== Mus musculus Gstm7, Glutathione S-transferase Mu 7 ==

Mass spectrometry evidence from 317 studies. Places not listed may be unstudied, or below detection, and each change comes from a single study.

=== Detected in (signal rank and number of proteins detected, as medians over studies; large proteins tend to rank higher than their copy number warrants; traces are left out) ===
• pancreas — rank 59 of 7000 (3 studies, 56 to 1500)
• colon (Mus musculus with Citrobacter rodentium) — rank 260 of 4700 (1 study)
• testis — rank 300 of 5200 (9 studies, middle half 200 to 470)
• lens fiber cells — rank 520 of 2300 (1 study)
• sperm — rank 770 of 4200 (3 studies, 480 to 780)
• brain endothelial cells — rank 880 of 4300 (5 studies, 540 to 1300)
• round spermatids — rank 1100 of 5200 (1 study)
• nucleus accumbens — rank 1100 of 5400 (1 study)
• left ventricle — rank 1100 of 4800 (5 studies, 180 to 1600)
• right ventricle — rank 1100 of 4800 (4 studies, 170 to 2000)
• tendon — rank 890 of 3000 (2 studies, 840 to 930)
• spinal cord — rank 1000 of 3500 (3 studies, 78 to 1300)
• liver — rank 1200 of 4800 (87 studies, middle half 890 to 1600)
• muscle-tendon junction — rank 1100 of 3400 (1 study)
• soleus muscle — rank 1300 of 4800 (5 studies, 1100 to 1500)
• fetal liver HSPCs — rank 1200 of 3800 (1 study)
• heart infarct border zone — rank 1000 of 2900 (1 study)
• striatum — rank 1600 of 6700 (4 studies, 330 to 3100)
• cardiomyocytes — rank 780 of 1600 (4 studies, 62 to 1200)
• heart — rank 1200 of 3900 (29 studies, middle half 990 to 1600)
• cerebral cortex — rank 1600 of 6600 (9 studies, middle half 1300 to 2500)
• forebrain — rank 1800 of 7600 (1 study)
• astrocytes — rank 1600 of 6200 (1 study)
• hippocampus — rank 1500 of 4800 (29 studies, middle half 1100 to 1900)
• heart left ventricle — rank 1500 of 4600 (4 studies, 470 to 3200)
• corpus callosum — rank 1600 of 5100 (2 studies, 1000 to 2100)
• thoracic aorta — rank 2100 of 7900 (1 study)
• hypothalamus — rank 1900 of 6200 (6 studies, 310 to 3600)
• primary hepatocytes — rank 1700 of 4900 (2 studies, 1500 to 1900)
• brain — rank 1800 of 5400 (35 studies, middle half 1400 to 2400)
• frontal cortex — rank 1600 of 4200 (1 study)
• neural retina — rank 2000 of 6200 (2 studies, 850 to 3100)
• cortex — rank 1600 of 4200 (3 studies, 1600 to 2300)
• thalamus — rank 2400 of 8800 (1 study)
• cerebrospinal fluid — rank 1400 of 2800 (1 study)
• left atrium — rank 1900 of 5300 (2 studies, 1300 to 2500)
• sciatic nerve — rank 2100 of 6400 (5 studies, 220 to 3700)
• aortic root — rank 1300 of 2400 (1 study)
• cerebellum — rank 2000 of 5500 (3 studies, 300 to 3400)
• hepatocytes — rank 1600 of 3600 (6 studies, 34 to 4200)
• cortical GFP-negative cells — rank 1700 of 3900 (2 studies, 1400 to 2100)
• stomach — rank 2400 of 7700 (3 studies, 2100 to 5100)
• muscle — rank 1700 of 3500 (1 study)
• cortical cultures (Mus musculus with Human alphaherpesvirus 1) — rank 1900 of 4100 (1 study)
• dorsal root ganglion — rank 2800 of 8800 (2 studies, 2700 to 2900)
• jejunum — rank 2600 of 7600 (2 studies, 150 to 5100)
• spinal cord neural stem cells — rank 2200 of 5400 (1 study)
• cortical cultures — rank 2000 of 4200 (1 study)
• intestine — rank 2200 of 5300 (2 studies, 1000 to 3500)
• lens — rank 1700 of 3100 (2 studies, 1600 to 1900)
• medial prefrontal cortex — rank 1500 of 2400 (1 study)
• epididymal white adipose tissue — rank 2200 of 4800 (3 studies, 400 to 2500)
• right atrium — rank 2400 of 5500 (2 studies, 1500 to 3200)
• dentate gyrus granule cell layer — rank 2000 of 3700 (1 study)
• retina — rank 2400 of 5400 (6 studies, 2100 to 3100)
• embryonic cerebral cortex — rank 2600 of 6200 (2 studies, 1600 to 3600)
• ovary — rank 2800 of 6900 (2 studies, 2400 to 3200)
• aorta — rank 2300 of 4600 (2 studies, 2200 to 2500)
• cancer-associated fibroblasts — rank 2800 of 5500 (1 study)
• large intestine — rank 3300 of 7300 (1 study)
• gonadal adipose tissue — rank 3100 of 6400 (1 study)
• lung — rank 3200 of 6600 (7 studies, 1800 to 4000)
• prefrontal cortex — rank 3200 of 6200 (3 studies, 1900 to 3800)
• adipose tissue — rank 3400 of 6500 (1 study)
• cortical astrocytes — rank 3400 of 6500 (1 study)
• cortical neurons (Mus musculus with West Nile virus) — rank 3000 of 4800 (1 study)
• embryo head — rank 3700 of 7400 (1 study)
• diaphragm — rank 3400 of 6100 (1 study)
• brown adipose tissue — rank 3200 of 5300 (6 studies, 210 to 5500)
• spinal cord stem cell cultures — rank 3900 of 7700 (1 study)
• kidney — rank 3600 of 6600 (11 studies, middle half 2000 to 3700)
• visceral adipose tissue — rank 3600 of 6300 (2 studies, 1200 to 6000)
• CGR8 cells — rank 3600 of 6000 (1 study)
• spermatogonia — rank 4000 of 7300 (1 study)
• neocortex — rank 3500 of 5100 (1 study)
• small intestine — rank 4200 of 6900 (1 study)
• podocytes — rank 4300 of 7400 (1 study)
• embryonic fibroblasts — rank 4300 of 6400 (1 study)
• subcutaneous white adipose tissue — rank 4600 of 7100 (2 studies, 3800 to 5400)
• cortical neurons — rank 4600 of 6900 (1 study)
• spermatocytes — rank 4800 of 7000 (1 study)
• primary neurons — rank 5600 of 9200 (1 study)

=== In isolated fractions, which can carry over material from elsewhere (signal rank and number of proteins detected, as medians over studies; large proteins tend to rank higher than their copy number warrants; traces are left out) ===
• bone marrow, membranes — rank 410 of 8500 (1 study)
• Melan-A cells, extracellular vesicles — rank 170 of 830 (1 study)
• striatum, synaptosomes — rank 610 of 7800 (1 study)
• hippocampus, cytosol — rank 970 of 7800 (1 study)
• liver, cytoplasm — rank 1000 of 6600 (1 study)
• primary hepatocytes, culture medium — rank 810 of 2900 (1 study)
• brain microvessels, microvascular fragments — rank 1500 of 9100 (1 study)
• mesothelial cells, cytosol — rank 1100 of 4200 (1 study)
• cerebral cortex, cytosol — rank 1700 of 8200 (1 study)

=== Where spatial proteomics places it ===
• cytoplasm — liver

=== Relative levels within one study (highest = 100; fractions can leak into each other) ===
• liver 100, brain 31, kidney 20
• liver 100, brain 43, kidney 25
• heart 100, liver 34, brain 32, stomach 17, down to bone marrow 7
• sciatic nerve 100, dorsal spinal cord 93, dorsal root ganglion 12
• fractions of neural stem cells: cytosol 100, whole 52, nucleus 10

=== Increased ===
• smooth muscle Srf knockout vs Cre-negative control [whole aorta of Srf-floxed mice treated with tamoxifen]: 1.6-fold (n=6)
• 4 weeks vs 1 week of age [brain of C57BL/6J mice]: 1.7-fold (n=9)
• Zbed6 knockout vs wild type [C2C12 mouse myoblast cells]: 3.7-fold
• Atg16l1 knockout (tamoxifen) vs wild type (ethanol) [primary cortico-hippocampal neurons from Atg16l1flox:CAG-CreTmx mice cultured in vitro]: 2.3-fold (n=3)
• voluntary wheel running vs sedentary, male mice at ZT4 [gastrocnemius muscle of young mice]: 2-fold (n=3)
• 4 weeks vs 1 week of age [kidney of C57BL/6J mice]: 2.1-fold (n=10)
• methionine-deprived diet vs control diet, both after ischemia-reperfusion injury [kidney of male mice]: 1.9-fold (n=3)
• postnatal day 1 vs embryonic day 15.5, wild type [whole lenses of postnatal day 1 C57BL/6J mice vs whole lenses of embryonic day 15.5 C57BL/6J mice]: 1.8-fold (n=3)
• NPLC0393 vs no NPLC0393, both with CCl4 [liver of male C57BL/6 mice]: 1.6-fold (n=3)
• 4 weeks vs 1 week of age [liver of C57BL/6J mice]: 1.6-fold (n=10)
• Ndufs4 knockout vs non-targeting control [allograft tumors of mouse melanoma cells grown in C57BL/6 mice]: 2.5-fold (n=4)
• E15.5 vs E14 [neocortex lysate of CD-1 mice]: 2.2-fold (n=3)
• round spermatids vs late diplotene spermatocytes [sorted male germ cells from mouse testis]: 2.2-fold (n=3)

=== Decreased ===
• Compound 27 Elovl1 inhibitor (5 days) vs vehicle [cytoplasmic fraction of bone marrow cells from INR leukemic mice co-cultured with bone marrow endothelial cells]: 2-fold (n=3)
• 12 weeks high-fat diet vs chow diet, in wild type [brown adipose tissue of mice]: 1.4-fold (n=4)
• wild-type C. rodentium-attached cells (6 dpi) vs uninfected [EpCAM+ colonic epithelial cells sorted from distal colon of C57BL/6 mice]: 3.2-fold (n=3)
• CRM12 C. rodentium-attached cells (6 dpi) vs uninfected [EpCAM+ colonic epithelial cells sorted from distal colon of C57BL/6 mice]: 2.2-fold (n=3)
• treated vs untreated [distal colon of mice]: 1.9-fold (n=8)
• Becn1 knockout vs wild type, E16.5 [sorted Lin-Sca1+c-Kit+ hematopoietic stem and progenitor cells from E16.5 fetal liver of mice]: 6.3-fold (n=3)
• heterozygous Chchd10 mutant knock-in vs wild type [heart tissue of mice]: 1.3-fold (n=4)
• cardiac-specific Cox10 knockout vs wild type [heart of young mice]: 2.8-fold (n=5)
• Barth syndrome model vs wild type, both given solvent [heart tissue of mice]: 4.3-fold (n=3)
• AAV wild-type Rbm20 vs PBS, in wild-type mice [hearts of mice]: 1.3-fold (n=4)
• Rbm20-R636Q homozygous (DCM) vs wild type, both given PBS [hearts of mice]: 1.3-fold (n=4)
• wild-type Citrobacter rodentium infection vs uninfected [intestinal epithelial cells isolated from the colon of mice]: 2.3-fold (n=2)
• ischemia-reperfusion injury vs sham, both on control diet [kidney of male mice]: 1.6-fold (n=3)
• CDAHFD vs regular chow [liver of mice]: 1.6-fold (n=6)
• CCl4 vs olive oil control [liver of male C57BL/6 mice]: 1.4-fold (n=3)
• Pkp2 conditional knockout vs control [right ventricle of mice]: 1.8-fold (n=5)
• spared nerve injury vs sham surgery, 14 days after [sciatic nerve of 4-week-old male mice]: 1.5-fold (n=6)

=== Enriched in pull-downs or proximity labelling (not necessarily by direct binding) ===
• RACK2 pull-down vs beads without RACK2, both with 10 uM KIKIC peptide [pull-downs with avidin beads from mouse liver lysate]: 2.9-fold (n=2)

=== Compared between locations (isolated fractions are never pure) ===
• isolated brain endothelial cells vs full brain tissue [Mus musculus]: 2.8-fold higher (n=4)
• GFP-positive interneurons vs GFP-negative cells, both sham [Mus musculus]: 1.9-fold lower (n=6)
• distal vs proximal colon epithelium [Mus musculus]: 1.5-fold higher (n=4)
• dorsal spinal cord vs dorsal root ganglia [Mus musculus]: 8-fold higher (n=6)
• hippocampus vs cerebral cortex [Mus musculus]: 1.7-fold higher (n=16)
• kidney vs brain [Mus musculus]: 1.7-fold lower (n=2)
• kidney vs liver, ZT7 [Mus musculus nuclear extract]: 2.2-fold lower (n=3)
• kidney vs liver, ZT10 [Mus musculus nuclear extract]: 8.2-fold lower (n=3)
• liver vs brain [Mus musculus]: 3.2-fold higher (n=2)
• liver vs brain [Mus musculus]: 2.3-fold higher (n=2)
• lung vs liver, ZT10 [Mus musculus nuclear extract]: 5.8-fold lower (n=3)
• nucleus vs whole cell input [mouse neural stem cells]: 5.5-fold lower (n=4)
• nucleus vs cytosol [mouse neural stem cells]: 10-fold lower (n=4)
• right atrium vs right ventricle [heart tissue of mice]: 1.5-fold lower (n=3)